Title: Il13 (Interleukin-13) in Mus musculus [P20109]

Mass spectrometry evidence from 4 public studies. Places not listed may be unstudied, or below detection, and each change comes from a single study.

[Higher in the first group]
- CD3/CD28 activation for 24 h vs non-stimulated, empty vector [primary CD4+ T cells from mice transduced with an empty vector]: quantified only in Control 24 h (n=4)
- CD3/CD28 activation for 48 h vs non-stimulated, empty vector [primary CD4+ T cells from mice transduced with an empty vector]: quantified only in Control 48 h (n=4)
- anti-CD3 restimulation (4.5 h) vs IL-2 maintained unstimulated, both untreated [mouse cytotoxic T lymphocytes (CD8+ effector T cells) expanded in culture]: 5.4-fold (n=4)
- pathogenic Th2 (TSLP + anti-GITR) vs classical Th2 polarisation, in HDAC1 knockout cells [in vitro polarised CD4+ T cells from spleen and lymph nodes of mice]: 3.7-fold (n=4)

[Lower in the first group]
- activin A vs control [in vitro differentiated Th17 cells from mouse]: 1.6-fold (n=6)